== PE 21:4 ==

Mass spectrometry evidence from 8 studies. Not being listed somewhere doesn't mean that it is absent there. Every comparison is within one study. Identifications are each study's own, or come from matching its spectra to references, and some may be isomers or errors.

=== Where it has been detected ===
sciatic nerve (Mus musculus) [3 studies]
retina (Mus musculus) [2 studies]
blood plasma (Mus musculus) [2 studies]
blood plasma (Homo sapiens) [1 study]
subcutaneous adipose tissue (Homo sapiens) [1 study]
kidney (Mus musculus) [1 study]
dorsal root ganglion (Mus musculus) [1 study]
blood plasma (Rattus norvegicus) [1 study]
supraspinatus muscle (Rattus norvegicus) [1 study]
distal colon (Rattus norvegicus) [1 study]

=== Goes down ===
fish oil vs no fish oil, without tumor — distal colon of rats — 1.9× (n=3)